# RNA-binding-deficient versus wild-type TgPRO in Toxoplasma gondii tachyzoites at 1% oxygen

TgPRO is a CCCH-type zinc finger RNA-binding protein whose loss impairs Toxoplasma gondii fitness at high density under ambient but not reduced oxygen. This comparison pits parasites carrying an RNA-binding-deficient TgPRO against parasites carrying the wild-type protein, both grown in human fibroblasts for 40 h at 1% oxygen before the tachyzoites were isolated.

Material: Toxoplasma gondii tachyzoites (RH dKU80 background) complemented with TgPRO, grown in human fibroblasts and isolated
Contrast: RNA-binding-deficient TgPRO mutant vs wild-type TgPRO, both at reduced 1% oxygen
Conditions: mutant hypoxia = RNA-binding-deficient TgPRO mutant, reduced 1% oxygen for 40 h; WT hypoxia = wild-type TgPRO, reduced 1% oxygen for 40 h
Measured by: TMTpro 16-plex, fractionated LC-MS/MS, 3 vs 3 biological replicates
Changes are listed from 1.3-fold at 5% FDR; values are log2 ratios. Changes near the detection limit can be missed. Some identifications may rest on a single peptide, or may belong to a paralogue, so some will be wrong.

Of 5337 proteins compared, 2 were higher and 12 lower in “mutant hypoxia” than in “WT hypoxia”.

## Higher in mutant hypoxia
symbol	protein name	log2 fold change	replicates agreeing
TGGT1_248670	V-type H(+)-translocating pyrophosphatase VP1	+1.6	3/3
TGGT1_411360	rhoptry kinase family protein	+0.7	3/3

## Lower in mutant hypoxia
gene	description	log2 fold change	replicates agreeing
TGGT1_320740	Transmembrane protein	-4.2	3/3
TGGT1_201840	aspartyl protease ASP1	-1.7	3/3
TGGT1_214190	SAG-related sequence SRS46	-1.6	3/3
TGGT1_229140	MaoC family domain-containing protein	-1.4	3/3
TGGT1_262050	rhoptry kinase family protein ROP39	-1.3	3/3
TGGT1_281400	phosphofructokinase domain-containing protein	-1.2	3/3
TGGT1_235700	sedoheptulose-1,7-bisphosphatase	-0.9	3/3
TGGT1_202900	zinc finger (CCCH type) motif-containing protein	-0.8	3/3
TGGT1_211290	rhoptry protein ROP15	-0.8	3/3
TGGT1_309930	melibiase subfamily protein	-0.7	3/3
TGGT1_308090	rhoptry protein ROP5	-0.6	3/3
TGGT1_320190	SAG-related sequence SRS16B	-0.6	3/3

Under low oxygen, the decreases in the mutant include an uncharacterized transmembrane protein (TGGT1_320740), aspartyl protease ASP1, sedoheptulose-1,7-bisphosphatase and a phosphofructokinase-domain protein, and VP1 pyrophosphatase is raised. The two lines are separately complemented parasites, so part of the difference may be clonal rather than due to TgPRO.